Title: PLBD1 Phospholipase B-like in Equus caballus

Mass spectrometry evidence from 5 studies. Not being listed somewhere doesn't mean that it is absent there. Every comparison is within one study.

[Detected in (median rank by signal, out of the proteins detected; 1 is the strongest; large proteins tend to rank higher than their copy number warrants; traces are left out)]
sperm; no. 140 of 200 (1 study)
superficial digital flexor tendon; no. 1700 of 4600 (1 study)
deep digital flexor tendon; no. 1700 of 3900 (1 study)
right atrium; no. 1500 of 3000 (1 study)
left atrium; no. 1700 of 3100 (1 study)
articular cartilage; no. 1700 of 3000 (1 study)
left ventricle; no. 2100 of 3600 (2 studies, 1400 to 2900)
common digital extensor tendon; no. 2400 of 3800 (1 study)
right ventricle; no. 3200 of 4600 (1 study)

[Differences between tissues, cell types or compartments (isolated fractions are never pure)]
superficial digital flexor tendon vs common digital extensor tendon, in Equus caballus: 1.6x higher (n=19)